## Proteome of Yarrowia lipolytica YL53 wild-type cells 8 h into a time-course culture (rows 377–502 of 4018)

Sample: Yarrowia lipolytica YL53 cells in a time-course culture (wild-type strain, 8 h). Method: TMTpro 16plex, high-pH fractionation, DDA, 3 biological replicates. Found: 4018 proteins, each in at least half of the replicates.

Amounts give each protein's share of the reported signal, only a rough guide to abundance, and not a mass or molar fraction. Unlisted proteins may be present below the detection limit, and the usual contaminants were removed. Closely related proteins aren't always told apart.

377. Note:Protein of unknown function (YALI_CBS10739_B000780.1)  0.069%
378. Note:Similar to CTT1 Catalase T (Saccharomyces cerevisiae (strain YJM789)) (YALI_CBS10739_F009880.1)  0.069%
379. Note:Similar to PIM1 Lon protease homolog, mitochondrial (Yarrowia lipolytica (strain CLIB 122 / E 150)) (YALI_CBS10739_E015530.1)  0.069%
380. Note:Similar to ERG13 Hydroxymethylglutaryl-CoA synthase (Saccharomyces cerevisiae (strain ATCC 204508 / S288c)) (YALI_CBS10739_E017160.1)  0.069%
381. Note:Similar to RPT2 26S proteasome regulatory subunit 4 homolog (Saccharomyces cerevisiae (strain ATCC 204508 / S288c)) (YALI_CBS10739_F001120.1)  0.069%
382. Note:Similar to KYE1 Enoate reductase 1 (Kluyveromyces lactis (strain ATCC 8585 / CBS 2359 / DSM 70799 / NBRC 1267 / NRRL Y-1140 / WM37)) (YALI_CBS10739_D006530.1)  0.069%
383. Note:Similar to COX4 Cytochrome c oxidase subunit 4, mitochondrial (Saccharomyces cerevisiae (strain ATCC 204508 / S288c)) (YALI_CBS10739_E008110.1)  0.069%
384. Note:Similar to CYC1 Cytochrome c (Yarrowia lipolytica (strain CLIB 122 / E 150)) (CYC1)  0.069%
385. Note:Similar to ACO2 Homocitrate dehydratase, mitochondrial (Saccharomyces cerevisiae (strain ATCC 204508 / S288c)) (YALI_CBS10739_E006140.1)  0.069%
386. Note:Similar to HSP31 Glutathione-independent glyoxalase HSP31 (Saccharomyces cerevisiae (strain ATCC 204508 / S288c)) (YALI_CBS10739_B005520.1)  0.069%
387. Note:Similar to GRX2 Glutaredoxin-2 (Saccharomyces cerevisiae (strain ATCC 204508 / S288c)) (YALI_CBS10739_C002110.1)  0.068%
388. Note:Similar to SPBC460.04c Putative alpha-ketoglutarate-dependent sulfonate dioxygenase (Schizosaccharomyces pombe (strain 972 / ATCC 24843)) (YALI_CBS10739_A003860.1)  0.068%
389. Note:Protein of unknown function (YALI_CBS10739_F002420.1)  0.068%
390. Note:Similar to RPT5 26S proteasome regulatory subunit 6A (Saccharomyces cerevisiae (strain ATCC 204508 / S288c)) (YALI_CBS10739_D003760.1)  0.068%
391. Note:Similar to RPS13 Small ribosomal subunit protein uS15 (Candida albicans (strain SC5314 / ATCC MYA-2876)) (YALI_CBS10739_F004660.1)  0.068%
392. Note:Similar to YHM2 Citrate/oxoglutarate carrier protein (Saccharomyces cerevisiae (strain ATCC 204508 / S288c)) (YALI_CBS10739_C006800.1)  0.067%
393. Note:Similar to CIMG_07932 Putative ribose 5-phosphate isomerase (Coccidioides immitis (strain RS)) (YALI_CBS10739_F000680.1)  0.067%
394. YALI_CBS10739_D010090.1  0.067%
395. Note:Similar to RPL15B Large ribosomal subunit protein eL15B (Saccharomyces cerevisiae (strain ATCC 204508 / S288c)) (YALI_CBS10739_D009990.1)  0.067%
396. Note:Similar to VPS1 Vacuolar protein sorting-associated protein 1 (Saccharomyces cerevisiae (strain ATCC 204508 / S288c)) (YALI_CBS10739_D003990.1)  0.067%
397. Note:Similar to oxct1 Probable succinyl-CoA:3-ketoacid coenzyme A transferase, mitochondrial (Dictyostelium discoideum) (YALI_CBS10739_E015700.1)  0.067%
398. Note:Similar to TIF5 Eukaryotic translation initiation factor 5 (Saccharomyces cerevisiae (strain ATCC 204508 / S288c)) (YALI_CBS10739_D003010.1)  0.067%
399. Note:Similar to YALI0E13057g Arginine biosynthesis bifunctional protein ArgJ, mitochondrial (Yarrowia lipolytica (strain CLIB 122 / E 150)) (YALI_CBS10739_E005420.1)  0.067%
400. Note:Similar to ATP4 ATP synthase subunit 4, mitochondrial (Yarrowia lipolytica (strain CLIB 122 / E 150)) (YALI_CBS10739_E013080.1)  0.067%
401. Note:Similar to twfA Twinfilin (Dictyostelium discoideum) (YALI_CBS10739_F009860.1)  0.067%
402. Note:Similar to HOM6 Homoserine dehydrogenase (Saccharomyces cerevisiae (strain ATCC 204508 / S288c)) (YALI_CBS10739_D000440.1)  0.066%
403. Note:Similar to SYP1 Suppressor of yeast profilin deletion (Saccharomyces cerevisiae (strain ATCC 204508 / S288c)) (YALI_CBS10739_F000710.1)  0.066%
404. Note:Similar to TRX2 Thioredoxin-2 (Saccharomyces cerevisiae (strain ATCC 204508 / S288c)) (YALI_CBS10739_F000620.1)  0.066%
405. Note:Similar to PMI1 Mannose-6-phosphate isomerase (Candida albicans (strain SC5314 / ATCC MYA-2876)) (YALI_CBS10739_C010040.1)  0.066%
406. Note:Similar to UGDH UDP-glucose 6-dehydrogenase (Homo sapiens) (YALI_CBS10739_D000950.1)  0.065%
407. Note:Similar to RPL12 Large ribosomal subunit protein uL11 (Candida albicans (strain SC5314 / ATCC MYA-2876)) (YALI_CBS10739_D005720.1)  0.065%
408. Note:Similar to RPL11 Large ribosomal subunit protein uL5 (Eremothecium gossypii (strain ATCC 10895 / CBS 109.51 / FGSC 9923 / NRRL Y-1056)) (YALI_CBS10739_C008620.1)  0.065%
409. Note:Similar to pgmA Phosphoglucomutase (Aspergillus fumigatus (strain ATCC MYA-4609 / CBS 101355 / FGSC A1100 / Af293)) (YALI_CBS10739_E001020.1)  0.065%
410. Note:Similar to POX3 Acyl-coenzyme A oxidase 3 (Yarrowia lipolytica (strain CLIB 122 / E 150)) (ACO5)  0.064%
411. Note:Similar to YHR020W Putative proline--tRNA ligase YHR020W (Saccharomyces cerevisiae (strain ATCC 204508 / S288c)) (YALI_CBS10739_E002260.1)  0.064%
412. Note:Similar to SPAC23A1.17 SH3 domain-containing protein C23A1.17 (Schizosaccharomyces pombe (strain 972 / ATCC 24843)) (YALI_CBS10739_C008560.1)  0.064%
413. Note:Similar to TIM10 Mitochondrial import inner membrane translocase subunit TIM10 (Yarrowia lipolytica (strain CLIB 122 / E 150)) (YALI_CBS10739_E002810.1)  0.064%
414. Note:Similar to rco-1 Transcriptional repressor rco-1 (Neurospora crassa (strain ATCC 24698 / 74-OR23-1A / CBS 708.71 / DSM 1257 / FGSC 987)) (tup1)  0.064%
415. Note:Similar to RPS0 Small ribosomal subunit protein uS2 (Yarrowia lipolytica (strain CLIB 122 / E 150)) (RPS0)  0.064%
416. Note:Similar to SPAC694.04c MYG1 protein C694.04c (Schizosaccharomyces pombe (strain 972 / ATCC 24843)) (YALI_CBS10739_D010220.1)  0.064%
417. Note:Similar to otaA Ornithine aminotransferase (Emericella nidulans (strain FGSC A4 / ATCC 38163 / CBS 112.46 / NRRL 194 / M139)) (YALI_CBS10739_C001770.1)  0.064%
418. Note:Similar to aat2 Aspartate aminotransferase, cytoplasmic (Schizosaccharomyces pombe (strain 972 / ATCC 24843)) (YALI_CBS10739_E016720.2)  0.063%
419. Note:Similar to ADE2 Phosphoribosylaminoimidazole carboxylase (Schwanniomyces occidentalis) (YALI_CBS10739_C012070.1)  0.063%
420. Note:Similar to UGA2 Succinate-semialdehyde dehydrogenase (YALI_CBS10739_E015540.1)  0.063%
421. Note:Similar to SPBPB8B6.03 Putative amidase PB8B6.03 (Schizosaccharomyces pombe (strain 972 / ATCC 24843)) (YALI_CBS10739_E004900.1)  0.063%
422. Note:Similar to SSD1 Virulence protein SSD1 (Candida albicans (strain SC5314 / ATCC MYA-2876)) (YALI_CBS10739_F005810.1)  0.063%
423. Note:Similar to PDC1 Pyruvate decarboxylase (Kluyveromyces lactis (strain ATCC 8585 / CBS 2359 / DSM 70799 / NBRC 1267 / NRRL Y-1140 / WM37)) (YALI_CBS10739_D004190.1)  0.063%
424. Note:Protein of unknown function (YALI_CBS10739_F000970.1)  0.063%
425. Note:Similar to CIR2 Probable electron transfer flavoprotein-ubiquinone oxidoreductase, mitochondrial (Saccharomyces cerevisiae (strain ATCC 204508 / S288c)) (YALI_CBS10739_B003000.1)  0.062%
426. Note:Similar to DED81 Asparagine--tRNA ligase, cytoplasmic (Saccharomyces cerevisiae (strain ATCC 204508 / S288c)) (YALI_CBS10739_E002250.1)  0.062%
427. Note:Similar to NCL1 Multisite-specific tRNA:(cytosine-C(5))-methyltransferase (Saccharomyces cerevisiae (strain ATCC 204508 / S288c)) (YALI_CBS10739_E003010.1)  0.062%
428. Note:Similar to HSP10 10 kDa heat shock protein, mitochondrial (Saccharomyces cerevisiae (strain ATCC 204508 / S288c)) (YALI_CBS10739_C004850.1)  0.062%
429. Note:Protein of unknown function (YALI_CBS10739_E003300.1)  0.062%
430. Note:Similar to GDB1 Glycogen debranching enzyme (Saccharomyces cerevisiae (strain ATCC 204508 / S288c)) (YALI_CBS10739_A005930.1)  0.062%
431. Note:Similar to end4 Endocytosis protein end4 (Schizosaccharomyces pombe (strain 972 / ATCC 24843)) (YALI_CBS10739_C002980.1)  0.062%
432. Note:Similar to CPR6 Peptidyl-prolyl cis-trans isomerase D (Yarrowia lipolytica (strain CLIB 122 / E 150)) (CPR6)  0.062%
433. Note:Similar to XRN1 5'-3' exoribonuclease 1 (Saccharomyces cerevisiae (strain ATCC 204508 / S288c)) (YALI_CBS10739_B005980.1)  0.061%
434. Note:Protein of unknown function (YALI_CBS10739_A000920.2)  0.061%
435. Note:Similar to NDH2 External alternative NADH-ubiquinone oxidoreductase, mitochondrial (Yarrowia lipolytica (strain CLIB 122 / E 150)) (NDH2)  0.061%
436. Note:Similar to RLI1 Translation initiation factor RLI1 (Saccharomyces cerevisiae (strain ATCC 204508 / S288c)) (YALI_CBS10739_A005480.1)  0.061%
437. Note:Similar to PRD1 Saccharolysin (Saccharomyces cerevisiae (strain ATCC 204508 / S288c)) (YALI_CBS10739_F003310.1)  0.061%
438. Note:Similar to SWH1 Oxysterol-binding protein homolog 1 (Saccharomyces cerevisiae (strain ATCC 204508 / S288c)) (YALI_CBS10739_F007060.1)  0.061%
439. Note:Similar to ECM33 Cell wall protein ECM33 (Saccharomyces cerevisiae (strain JAY291)) (YALI_CBS10739_D003030.1)  0.061%
440. Note:Similar to PKH2 Serine/threonine-protein kinase PKH2 (Candida albicans (strain SC5314 / ATCC MYA-2876)) (YALI_CBS10739_C004840.1)  0.06%
441. Note:Similar to PRX1 Peroxiredoxin PRX1, mitochondrial (Saccharomyces cerevisiae (strain ATCC 204508 / S288c)) (YALI_CBS10739_A006050.1)  0.06%
442. Note:Similar to ARO2 Chorismate synthase ARO2 (Saccharomyces cerevisiae (strain ATCC 204508 / S288c)) (YALI_CBS10739_D007280.1)  0.06%
443. Note:Similar to clc1 Clathrin light chain (Schizosaccharomyces pombe (strain 972 / ATCC 24843)) (YALI_CBS10739_F009230.1)  0.06%
444. Note:Similar to NEW1 (YALI_CBS10739_B001670.1)  0.06%
445. Note:Similar to TCP1 T-complex protein 1 subunit alpha (Saccharomyces cerevisiae (strain ATCC 204508 / S288c)) (YALI_CBS10739_C008920.1)  0.06%
446. Note:Similar to PRE9 Proteasome subunit alpha type-3 (Saccharomyces cerevisiae (strain ATCC 204508 / S288c)) (YALI_CBS10739_B004560.1)  0.06%
447. Note:Similar to erp38 Protein disulfide-isomerase erp38 (Neurospora crassa (strain ATCC 24698 / 74-OR23-1A / CBS 708.71 / DSM 1257 / FGSC 987)) (YALI_CBS10739_B002260.1)  0.06%
448. Note:Similar to YFR006W Uncharacterized peptidase YFR006W (Saccharomyces cerevisiae (strain ATCC 204508 / S288c)) (YALI_CBS10739_E005580.1)  0.06%
449. Note:Similar to Ano10 Anoctamin-10 (Mus musculus) (YALI_CBS10739_B005350.1)  0.06%
450. Note:Protein of unknown function (YALI_CBS10739_D004970.1)  0.059%
451. Note:Similar to PAN1 Actin cytoskeleton-regulatory complex protein PAN1 (Yarrowia lipolytica (strain CLIB 122 / E 150)) (YALI_CBS10739_D006180.1)  0.059%
452. Note:Similar to ANXC1 Annexin C1 (Cryptococcus neoformans var. grubii serotype A (strain H99 / ATCC 208821 / CBS 10515 / FGSC 9487)) (YALI_CBS10739_D003400.1)  0.059%
453. Note:Similar to RPS23A Small ribosomal subunit protein uS12A (Naumovozyma castellii) (YALI_CBS10739_A006610.1)  0.059%
454. Note:Similar to HOM2 Aspartate-semialdehyde dehydrogenase (Candida albicans (strain SC5314 / ATCC MYA-2876)) (YALI_CBS10739_D005590.1)  0.059%
455. Note:Similar to YNL247W Cysteine--tRNA ligase (Saccharomyces cerevisiae (strain ATCC 204508 / S288c)) (YALI_CBS10739_D006190.1)  0.059%
456. Note:Similar to TPD3 Protein phosphatase PP2A regulatory subunit A (Saccharomyces cerevisiae (strain ATCC 204508 / S288c)) (YALI_CBS10739_F000340.1)  0.059%
457. Note:Protein of unknown function (YALI_CBS10739_E013990.1)  0.059%
458. Note:Protein of unknown function (YALI_CBS10739_D005960.1)  0.058%
459. Note:Similar to AIP1 Actin-interacting protein 1 (Saccharomyces cerevisiae (strain ATCC 204508 / S288c)) (YALI_CBS10739_E000930.1)  0.058%
460. Note:Similar to FPR3 FK506-binding protein 3 (Yarrowia lipolytica (strain CLIB 122 / E 150)) (FPR3)  0.058%
461. Note:Similar to SPAC1805.16c Putative purine nucleoside phosphorylase (Schizosaccharomyces pombe (strain 972 / ATCC 24843)) (YALI_CBS10739_E016980.1)  0.058%
462. Note:Similar to yfmJ Putative NADP-dependent oxidoreductase YfmJ (Bacillus subtilis (strain 168)) (YALI_CBS10739_C002430.1)  0.058%
463. Note:Similar to ETR1 Enoyl-[acyl-carrier-protein] reductase, mitochondrial (Yarrowia lipolytica (strain CLIB 122 / E 150)) (ETR1)  0.058%
464. Note:Similar to ams1 Alpha-mannosidase (Schizosaccharomyces pombe (strain 972 / ATCC 24843)) (YALI_CBS10739_D008920.1)  0.058%
465. Note:Similar to ADE1 Phosphoribosylaminoimidazole-succinocarboxamide synthase (Komagataella pastoris) (YALI_CBS10739_F009130.1)  0.058%
466. Note:Similar to NOP58 Nucleolar protein 58 (Yarrowia lipolytica (strain CLIB 122 / E 150)) (NOP58)  0.058%
467. Note:Similar to aph1 Bis(5'-nucleosyl)-tetraphosphatase [asymmetrical] (Schizosaccharomyces pombe (strain 972 / ATCC 24843)) (YALI_CBS10739_F009020.4)  0.058%
468. Note:Similar to mug191 Meiotically up-regulated gene 191 protein (Schizosaccharomyces pombe (strain 972 / ATCC 24843)) (YALI_CBS10739_A006260.1)  0.058%
469. Note:Similar to aspC Probable aspartate/prephenate aminotransferase (Aquifex aeolicus (strain VF5)) (YALI_CBS10739_E003090.1)  0.057%
470. Note:Similar to TIF34 Eukaryotic translation initiation factor 3 subunit I (Yarrowia lipolytica (strain CLIB 122 / E 150)) (TIF34)  0.057%
471. Note:Similar to ARP3 Actin-related protein 3 (Saccharomyces cerevisiae (strain ATCC 204508 / S288c)) (YALI_CBS10739_F009650.1)  0.057%
472. Note:Similar to MEU1 S-methyl-5'-thioadenosine phosphorylase (Yarrowia lipolytica (strain CLIB 122 / E 150)) (YALI_CBS10739_C007880.1)  0.057%
473. Note:Similar to GCD11 Eukaryotic translation initiation factor 2 subunit gamma (Saccharomyces cerevisiae (strain ATCC 204508 / S288c)) (YALI_CBS10739_A001340.1)  0.057%
474. Note:Similar to VMA4 V-type proton ATPase subunit E (Candida albicans) (YALI_CBS10739_F006550.1)  0.057%
475. Note:Similar to CCT2 T-complex protein 1 subunit beta (Saccharomyces cerevisiae (strain ATCC 204508 / S288c)) (YALI_CBS10739_F004830.1)  0.057%
476. Note:Similar to SOD2 Superoxide dismutase (YALI_CBS10739_C006060.1)  0.057%
477. Note:Similar to HIS1 ATP phosphoribosyltransferase (Yarrowia lipolytica (strain CLIB 122 / E 150)) (HIS1)  0.057%
478. Note:Similar to AFG1 Protein AFG1 (Saccharomyces cerevisiae (strain ATCC 204508 / S288c)) (YALI_CBS10739_D000250.1)  0.056%
479. Note:Similar to rpl36 Large ribosomal subunit protein eL36 (Trichoderma hamatum) (YALI_CBS10739_E012510.1)  0.056%
480. Note:Similar to Mccc2 Probable methylcrotonoyl-CoA carboxylase beta chain, mitochondrial (Drosophila melanogaster) (YALI_CBS10739_E005270.1)  0.056%
481. Note:Similar to AN10778 DnaJ homolog 1, mitochondrial (Emericella nidulans (strain FGSC A4 / ATCC 38163 / CBS 112.46 / NRRL 194 / M139)) (YALI_CBS10739_F005300.1)  0.056%
482. Note:Similar to CCT4 T-complex protein 1 subunit delta (Yarrowia lipolytica (strain CLIB 122 / E 150)) (CCT4)  0.056%
483. Note:Similar to SOL3 6-phosphogluconolactonase 3 (Saccharomyces cerevisiae (strain RM11-1a)) (YALI_CBS10739_E004840.1)  0.056%
484. Note:Similar to sou1 Sorbose reductase sou1 (Schizosaccharomyces pombe (strain 972 / ATCC 24843)) (YALI_CBS10739_E002530.1)  0.056%
485. Note:Similar to SPAC6G10.04c Probable proteasome subunit alpha type-6 (Schizosaccharomyces pombe (strain 972 / ATCC 24843)) (YALI_CBS10739_B003890.1)  0.055%
486. Note:Similar to YJR096W Uncharacterized oxidoreductase YJR096W (Saccharomyces cerevisiae (strain ATCC 204508 / S288c)) (YALI_CBS10739_A006270.1)  0.055%
487. Note:Similar to SPT16 FACT complex subunit SPT16 (Yarrowia lipolytica (strain CLIB 122 / E 150)) (SPT16)  0.055%
488. Note:Similar to ILV6 Acetolactate synthase small subunit, mitochondrial (Saccharomyces cerevisiae (strain ATCC 204508 / S288c)) (YALI_CBS10739_C003910.1)  0.055%
489. Note:Similar to YDR341C Arginine--tRNA ligase, cytoplasmic (Saccharomyces cerevisiae (strain ATCC 204508 / S288c)) (YALI_CBS10739_E007360.1)  0.055%
490. Note:Similar to gcv1 Probable aminomethyltransferase, mitochondrial (Schizosaccharomyces pombe (strain 972 / ATCC 24843)) (YALI_CBS10739_F001240.1)  0.055%
491. Note:Similar to TRP5 Tryptophan synthase (Saccharomyces cerevisiae (strain ATCC 204508 / S288c)) (YALI_CBS10739_E014990.1)  0.055%
492. Note:Similar to apdG Acyl-CoA dehydrogenase apdG (Emericella nidulans (strain FGSC A4 / ATCC 38163 / CBS 112.46 / NRRL 194 / M139)) (YALI_CBS10739_B003680.1)  0.055%
493. Note:Similar to CPY1 Carboxypeptidase Y (Candida albicans) (YALI_CBS10739_A005830.1)  0.055%
494. Note:Similar to RSC8 Chromatin structure-remodeling complex protein RSC8 (Saccharomyces cerevisiae (strain ATCC 204508 / S288c)) (YALI_CBS10739_F001890.1)  0.055%
495. Note:Similar to PKAR cAMP-dependent protein kinase regulatory subunit (Yarrowia lipolytica (strain CLIB 122 / E 150)) (YALI_CBS10739_F001920.1)  0.055%
496. Note:Similar to DAK Dihydroxyacetone kinase (Pichia angusta) (YALI_CBS10739_E008480.1)  0.055%
497. Note:Similar to Nipsnap1 Protein NipSnap homolog 1 (Mus musculus) (YALI_CBS10739_D010380.1)  0.055%
498. Note:Similar to yxbG Uncharacterized oxidoreductase YxbG (Bacillus subtilis (strain 168)) (YALI_CBS10739_D005380.1)  0.054%
499. Note:Similar to ADO1 Adenosine kinase (Saccharomyces cerevisiae (strain ATCC 204508 / S288c)) (YALI_CBS10739_E014420.1)  0.054%
500. Note:Similar to kapA Importin subunit alpha (Penicillium rubens (strain ATCC 28089 / DSM 1075 / NRRL 1951 / Wisconsin 54-1255)) (YALI_CBS10739_E016510.1)  0.054%
501. Note:Similar to BIO2 Biotin synthase, mitochondrial (Saccharomyces cerevisiae (strain ATCC 204508 / S288c)) (YALI_CBS10739_D006260.1)  0.054%
502. Note:Protein of unknown function (YALI_CBS10739_C001520.1)  0.054%